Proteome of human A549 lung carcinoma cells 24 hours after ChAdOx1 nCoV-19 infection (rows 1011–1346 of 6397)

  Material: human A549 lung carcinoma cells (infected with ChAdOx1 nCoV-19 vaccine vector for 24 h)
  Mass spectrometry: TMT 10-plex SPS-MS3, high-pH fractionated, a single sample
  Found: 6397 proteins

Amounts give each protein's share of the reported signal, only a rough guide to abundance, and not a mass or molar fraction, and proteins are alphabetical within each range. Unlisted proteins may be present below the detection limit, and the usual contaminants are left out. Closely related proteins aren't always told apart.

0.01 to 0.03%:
ATP-binding cassette sub-family C member 3 (ABCC3); ATP-binding cassette sub-family D member 3 (ABCD3); Acyl-coenzyme A thioesterase 2, mitochondrial (ACOT2); Disintegrin and metalloproteinase domain-containing protein 10 (ADAM10); Afadin (AFDN); Arf-GAP domain and FG repeat-containing protein 1 (AGFG1); Protein argonaute-2 (AGO2); Protein ELYS (AHCTF1); GTP:AMP phosphotransferase AK3, mitochondrial (AK3); A-kinase anchor protein 1, mitochondrial (AKAP1); RAC-beta serine/threonine-protein kinase (AKT2); 4-trimethylaminobutyraldehyde dehydrogenase (ALDH9A1); Ankyrin repeat and LEM domain-containing protein 2 (ANKLE2); Anillin (ANLN); AP-1 complex subunit mu-1 (AP1M1); Adenine phosphoribosyltransferase (APRT); RNA helicase aquarius (AQR); ADP-ribosylation factor 5 (ARF5); Rho guanine nucleotide exchange factor 10 (ARHGEF10); AT-rich interactive domain-containing protein 1A (ARID1A); E3 ubiquitin-protein ligase ARIH1 (ARIH1); ATPase family AAA domain-containing protein 2 (ATAD2); ATPase family AAA domain-containing protein 3A (ATAD3A); Atlastin-3 (ATL3); Sodium/potassium-transporting ATPase subunit beta-1 (ATP1B1); V-type proton ATPase subunit C 1 (ATP6V1C1); V-type proton ATPase subunit E 1 (ATP6V1E1); Ataxin-10 (ATXN10); BAG family molecular chaperone regulator 3 (BAG3).
Large proline-rich protein BAG6 (BAG6); Bromodomain adjacent to zinc finger domain protein 1A (BAZ1A); BRCA2 and CDKN1A-interacting protein (BCCIP); 3'(2'),5'-bisphosphate nucleotidase 1 (BPNT1); Transcription factor BTF3 (BTF3); Bystin (BYSL); Calcium-binding protein 39 (CAB39); F-actin-uncapping protein LRRC16A (CARMIL1); Catalase (CAT); Caveolin-1 (CAV1); Chromobox protein homolog 5 (CBX5); Coiled-coil domain-containing protein 124 (CCDC124); Coiled-coil domain-containing protein 86 (CCDC86); Girdin (CCDC88A); Cell division cycle protein 27 homolog (CDC27); Cell division control protein 42 homolog (CDC42); CDK5 regulatory subunit-associated protein 3 (CDK5RAP3); Centrosomal protein of 170 kDa (CEP170); Chromosome alignment-maintaining phosphoprotein 1 (CHAMP1); Chromodomain-helicase-DNA-binding protein 1 (CHD1); Chromodomain-helicase-DNA-binding protein 1-like (CHD1L); Chromodomain-helicase-DNA-binding protein 3 (CHD3); Chromodomain-helicase-DNA-binding protein 8 (CHD8); Anamorsin (CIAPIN1); Chloride channel CLIC-like protein 1 (CLCC1); Clathrin interactor 1 (CLINT1); Putative lipid scramblase CLPTM1 (CLPTM1); UMP-CMP kinase (CMPK1); Procollagen galactosyltransferase 1 (COLGALT1).
COP9 signalosome complex subunit 2 (COPS2); COP9 signalosome complex subunit 3 (COPS3); COP9 signalosome complex subunit 4 (COPS4); COP9 signalosome complex subunit 5 (COPS5); Carboxypeptidase D (CPD); Oxygen-dependent coproporphyrinogen-III oxidase, mitochondrial (CPOX); Cleavage and polyadenylation specificity factor subunit 1 (CPSF1); Cleavage and polyadenylation specificity factor subunit 3 (CPSF3); Carnitine O-palmitoyltransferase 1, liver isoform (CPT1A); Cullin-2 (CUL2); Cullin-4A (CUL4A); CYFIP-related Rac1 interactor B (CYRIB); Small ribosomal subunit protein mS29 (DAP3); Acyl-CoA-binding protein (DBI); Dynactin subunit 3 (DCTN3); Probable ATP-dependent RNA helicase DDX47 (DDX47); Probable ATP-dependent RNA helicase DDX56 (DDX56); Deoxyribose-phosphate aldolase (DERA); Pre-mRNA-splicing factor ATP-dependent RNA helicase DHX16 (DHX16); ATP-dependent RNA helicase DHX30 (DHX30); Probable ATP-dependent RNA helicase DHX37 (DHX37); Pre-mRNA-splicing factor ATP-dependent RNA helicase PRP16 (DHX38); Dihydrolipoyllysine-residue acetyltransferase component of pyruvate dehydrogenase complex, mitochondrial (DLAT); Disks large-associated protein 5 (DLGAP5); DnaJ homolog subfamily B member 4 (DNAJB4); DnaJ homolog subfamily C member 2 (DNAJC2); DnaJ homolog subfamily C member 3 (DNAJC3); Dedicator of cytokinesis protein 7 (DOCK7); Enoyl-CoA hydratase, mitochondrial (ECHS1).
Endothelial differentiation-related factor 1 (EDF1); Elongation factor-like GTPase 1 (EFL1); EH domain-binding protein 1-like protein 1 (EHBP1L1); EH domain-containing protein 4 (EHD4); Translation initiation factor eIF2B subunit alpha (EIF2B1); Translation initiation factor eIF2B subunit gamma (EIF2B3); Eukaryotic translation initiation factor 3 subunit G (EIF3G); Eukaryotic translation initiation factor 4H (EIF4H); ELAV-like protein 1 (ELAVL1); Epidermal growth factor receptor substrate 15 (EPS15); Erbin (ERBIN); DNA excision repair protein ERCC-6-like (ERCC6L); Erlin-2 (ERLIN2); Endoplasmic reticulum resident protein 44 (ERP44); S-formylglutathione hydrolase (ESD); Extended synaptotagmin-2 (ESYT2); RNA-binding protein EWS (EWSR1); Exocyst complex component 5 (EXOC5); Exocyst complex component 7 (EXOC7); FAS-associated factor 2 (FAF2); Fanconi anemia group D2 protein (FANCD2); Farnesyl pyrophosphate synthase (FDPS); FH1/FH2 domain-containing protein 1 (FHOD1); Peptidyl-prolyl cis-trans isomerase FKBP5 (FKBP5); Formin-like protein 1 (FMNL1); RNA-binding protein FXR1 (FXR1); RNA-binding protein FXR2 (FXR2); Cyclin-G-associated kinase (GAK); N-acetylgalactosaminyltransferase 7 (GALNT7).
Bifunctional UDP-N-acetylglucosamine 2-epimerase/N-acetylmannosamine kinase (GNE); Nucleolar GTP-binding protein 2 (GNL2); G-patch domain and KOW motifs-containing protein (GPKOW); Growth factor receptor-bound protein 2 (GRB2); Glutathione S-transferase kappa 1 (GSTK1); General transcription factor 3C polypeptide 4 (GTF3C4); Histone H2A type 2-C (H2AC20); Histone H2B type 1-L (H2BC13); Histone H3.3 (H3-3A); Histone deacetylase 1 (HDAC1); Probable E3 ubiquitin-protein ligase HERC4 (HERC4); Homogentisate 1,2-dioxygenase (HGD); Hepatocyte growth factor-regulated tyrosine kinase substrate (HGS); Huntingtin-interacting protein 1 (HIP1); Signal peptide peptidase (HM13); Heme oxygenase 1 (HMOX1); Heterogeneous nuclear ribonucleoprotein F (HNRNPF); Hypoxanthine-guanine phosphoribosyltransferase (HPRT1); Very-long-chain 3-oxoacyl-CoA reductase (HSD17B12); Heat shock 70 kDa protein 14 (HSPA14); Protein HTATIP2 (HTATIP2); Phosphatidylinositol 3,4,5-trisphosphate 5-phosphatase 2 (INPPL1); IST1 homolog (IST1); Integrin alpha-3 (ITGA3); Integrin beta-4 (ITGB4); Intersectin-2 (ITSN2); Lysine-specific histone demethylase 1A (KDM1A); KH domain-containing, RNA-binding, signal transduction-associated protein 1 (KHDRBS1); Kinesin-like protein KIFC3 (KIFC3).
Importin subunit alpha-7 (KPNA6); Endoribonuclease LACTB2 (LACTB2); La-related protein 4 (LARP4); La-related protein 4B (LARP4B); Protein ERGIC-53 (LMAN1); Core histone macro-H2A.1 (MACROH2A1); Ensconsin (MAP7); Mitogen-activated protein kinase 1 (MAPK1); Methylcrotonoyl-CoA carboxylase beta chain, mitochondrial (MCCC2); Mini-chromosome maintenance complex-binding protein (MCMBP); Malignant T-cell-amplified sequence 1 (MCTS1); Mediator of RNA polymerase II transcription subunit 12 (MED12); Microsomal glutathione S-transferase 1 (MGST1); Mannosyl-oligosaccharide glucosidase (MOGS); Protein MON2 homolog (MON2); Large ribosomal subunit protein bL12m (MRPL12); Metastasis-associated protein MTA1 (MTA1); Metastasis-associated protein MTA2 (MTA2); Microtubule cross-linking factor 1 (MTCL1); Translation initiation factor IF-2, mitochondrial (MTIF2); MYG1 exonuclease (MYG1); N-alpha-acetyltransferase 50 (NAA50); Alpha-soluble NSF attachment protein (NAPA); Nibrin (NBN); NADH dehydrogenase [ubiquinone] 1 alpha subcomplex subunit 9, mitochondrial (NDUFA9); NADH dehydrogenase [ubiquinone] flavoprotein 1, mitochondrial (NDUFV1); Na(+)/H(+) exchange regulatory cofactor NHE-RF1 (NHERF1); NHL repeat-containing protein 2 (NHLRC2); NAD(P) transhydrogenase, mitochondrial (NNT).
Nucleolar complex protein 2 homolog (NOC2L); Polynucleotide 5'-hydroxyl-kinase NOL9 (NOL9); Nucleolar protein 14 (NOP14); Nucleobindin-2 (NUCB2); Cleavage and polyadenylation specificity factor subunit 5 (NUDT21); Nuclear pore complex protein Nup107 (NUP107); Nucleoporin NUP188 (NUP188); 2'-5'-oligoadenylate synthase 3 (OAS3); Ornithine aminotransferase, mitochondrial (OAT); Protein O-GlcNAcase (OGA); UDP-N-acetylglucosamine--peptide N-acetylglucosaminyltransferase 110 kDa subunit (OGT); Prolyl 4-hydroxylase subunit alpha-1 (P4HA1); Protein kinase C and casein kinase substrate in neurons protein 2 (PACSIN2); RNA polymerase II-associated factor 1 homolog (PAF1); Protein PALS2 (PALS2); Bifunctional 3'-phosphoadenosine 5'-phosphosulfate synthase 2 (PAPSS2); Lymphokine-activated killer T-cell-originated protein kinase (PBK); Protein-L-isoaspartate(D-aspartate) O-methyltransferase (PCMT1); Prenylcysteine oxidase 1 (PCYOX1); Pyridoxal kinase (PDXK); Prefoldin subunit 2 (PFDN2); Prefoldin subunit 6 (PFDN6); ATP-dependent 6-phosphofructokinase, muscle type (PFKM); Plakophilin-3 (PKP3); Cytosolic phospholipase A2 (PLA2G4A); DNA-directed RNA polymerase II subunit RPB2 (POLR2B); DNA-directed RNA polymerase, mitochondrial (POLRMT); Inorganic pyrophosphatase 2, mitochondrial (PPA2); Amidophosphoribosyltransferase (PPAT).
Liprin-beta-1 (PPFIBP1); Periplakin (PPL); Protein phosphatase methylesterase 1 (PPME1); Serine/threonine-protein phosphatase 1 regulatory subunit 10 (PPP1R10); Serine/threonine-protein phosphatase 2A 55 kDa regulatory subunit B alpha isoform (PPP2R2A); Serine/threonine-protein phosphatase 2A 56 kDa regulatory subunit delta isoform (PPP2R5D); Peptidylprolyl isomerase domain and WD repeat-containing protein 1 (PPWD1); Thioredoxin-dependent peroxide reductase, mitochondrial (PRDX3); Protein kinase C alpha type (PRKCA); Pre-mRNA-processing factor 19 (PRPF19); U4/U6 small nuclear ribonucleoprotein Prp3 (PRPF3); Protein PRRC2A (PRRC2A); Proteasome subunit beta type-2 (PSMB2); Proteasome subunit beta type-5 (PSMB5); Proteasome subunit beta type-7 (PSMB7); 26S proteasome non-ATPase regulatory subunit 14 (PSMD14); Paraspeckle component 1 (PSPC1); Serine/threonine-protein phosphatase 2A activator (PTPA); Tyrosine-protein phosphatase non-receptor type 1 (PTPN1); Tyrosine-protein phosphatase non-receptor type 12 (PTPN12); Tyrosine-protein phosphatase non-receptor type 23 (PTPN23); Pseudouridylate synthase 7 homolog (PUS7); Ras-related protein Rab-5C (RAB5C); Ras-related protein Rab-6A (RAB6A); Rab GTPase-activating protein 1 (RABGAP1); Geranylgeranyl transferase type-2 subunit alpha (RABGGTA); Ras-related C3 botulinum toxin substrate 1 (RAC1); Rac GTPase-activating protein 1 (RACGAP1); Double-strand-break repair protein rad21 homolog (RAD21).
RNA-binding protein Raly (RALY); Ras-related protein Rap-1b (RAP1B); E3 ubiquitin-protein ligase RBBP6 (RBBP6); RNA-binding protein 10 (RBM10); Splicing factor 45 (RBM17); RNA-binding protein 26 (RBM26); RNA-binding protein 4 (RBM4); Replication factor C subunit 1 (RFC1); Replication factor C subunit 4 (RFC4); Replication factor C subunit 5 (RFC5); Chaperone Ric-8A (RIC8A); Rho-associated protein kinase 1 (ROCK1); Large ribosomal subunit protein eL19 (RPL19); Large ribosomal subunit protein uL29 (RPL35); Large ribosomal subunit protein eL36 (RPL36); Small ribosomal subunit protein uS11 (RPS14); Small ribosomal subunit protein uS12 (RPS23); Small ribosomal subunit protein eS28 (RPS28); Ras-related protein R-Ras (RRAS); Ribosomal RNA processing protein 1 homolog B (RRP1B); Ribosome biogenesis regulatory protein homolog (RRS1); RNA polymerase-associated protein RTF1 homolog (RTF1); RUN and FYVE domain-containing protein 1 (RUFY1); Scaffold attachment factor B2 (SAFB2); Sorting and assembly machinery component 50 homolog (SAMM50); Small COPII coat GTPase SAR1A (SAR1A); Serine--tRNA ligase, mitochondrial (SARS2); Ribosome maturation protein SBDS (SBDS); Sec1 family domain-containing protein 1 (SCFD1).
Septin-6 (SEPTIN6); Actin-histidine N-methyltransferase (SETD3); Small glutamine-rich tetratricopeptide repeat-containing protein alpha (SGTA); SH3 and PX domain-containing protein 2B (SH3PXD2B); SH3 and multiple ankyrin repeat domains protein 2 (SHANK2); Paired amphipathic helix protein Sin3a (SIN3A); Superkiller complex protein 2 (SKIC2); Electrogenic aspartate/glutamate antiporter SLC25A12, mitochondrial (SLC25A12); Mitochondrial adenyl nucleotide antiporter SLC25A24 (SLC25A24); Anion exchange protein 2 (SLC4A2); SAFB-like transcription modulator (SLTM); Serine/threonine-protein kinase SMG1 (SMG1); U2 small nuclear ribonucleoprotein A' (SNRPA1); SNW domain-containing protein 1 (SNW1); Sorting nexin-2 (SNX2); Sorbitol dehydrogenase (SORD); Sperm-associated antigen 1 (SPAG1); Spermatogenesis-associated serine-rich protein 2 (SPATS2); Serine palmitoyltransferase 1 (SPTLC1); Sequestosome-1 (SQSTM1); Signal recognition particle 9 kDa protein (SRP9); Serine/arginine-rich splicing factor 9 (SRSF9); Single-stranded DNA-binding protein, mitochondrial (SSBP1); Stomatin (STOM); Stomatin-like protein 2, mitochondrial (STOML2); ATP-dependent RNA helicase SUPV3L1, mitochondrial (SUPV3L1); Switch-associated protein 70 (SWAP70); Nesprin-1 (SYNE1); Deoxyribonuclease TATDN1 (TATDN1).
TBC1 domain family member 15 (TBC1D15); Transcription factor A, mitochondrial (TFAM); tRNA (32-2'-O)-methyltransferase regulator THADA (THADA); Mitochondrial import inner membrane translocase subunit TIM44 (TIMM44); Talin-2 (TLN2); Transmembrane 9 superfamily member 3 (TM9SF3); Transmembrane emp24 domain-containing protein 10 (TMED10); Transmembrane emp24 domain-containing protein 9 (TMED9); Protein O-mannosyl-transferase TMTC3 (TMTC3); Tumor necrosis factor alpha-induced protein 2 (TNFAIP2); Transportin-3 (TNPO3); Torsin-1A-interacting protein 1 (TOR1AIP1); Quinone oxidoreductase PIG3 (TP53I3); Tropomyosin alpha-4 chain (TPM4); Targeting protein for Xklp2 (TPX2); tRNA (guanine(27)-N(2))-dimethyltransferase (TRMT1L); tRNA (guanine(37)-N(1))-methyltransferase (TRMT5); tRNA (adenine(58)-N(1))-methyltransferase non-catalytic subunit TRM6 (TRMT6); Transformation/transcription domain-associated protein (TRRAP); Tumor susceptibility gene 101 protein (TSG101); Translin-associated protein X (TSNAX); Tetratricopeptide repeat protein 1 (TTC1); Twinfilin-1 (TWF1); Ubiquitin-conjugating enzyme E2 L3 (UBE2L3); Ubiquitin recognition factor in ER-associated degradation protein 1 (UFD1); E3 UFM1-protein ligase 1 (UFL1); Cytochrome b-c1 complex subunit 1, mitochondrial (UQCRC1); Ubiquitin carboxyl-terminal hydrolase 47 (USP47); Probable U3 small nucleolar RNA-associated protein 11 (UTP11).
Protein VAC14 homolog (VAC14); Vacuolar protein sorting-associated protein 26A (VPS26A); Vacuolar protein sorting-associated protein 4A (VPS4A); von Willebrand factor A domain-containing protein 8 (VWA8); Ribosome biogenesis protein WDR12 (WDR12); WD repeat-containing protein 3 (WDR3); WD repeat-containing protein 75 (WDR75); Y-box-binding protein 3 (YBX3); ATP-dependent zinc metalloprotease YME1L1 (YME1L1); 3'-5' RNA helicase YTHDC2 (YTHDC2); Zinc finger CCCH domain-containing protein 11A (ZC3H11A); Zinc finger CCCH domain-containing protein 14 (ZC3H14); Zinc finger protein 609 (ZNF609); Zinc finger protein ZPR1 (ZPR1); Centromere/kinetochore protein zw10 homolog (ZW10); Zyxin (ZYX); Zinc finger ZZ-type and EF-hand domain-containing protein 1 (ZZEF1).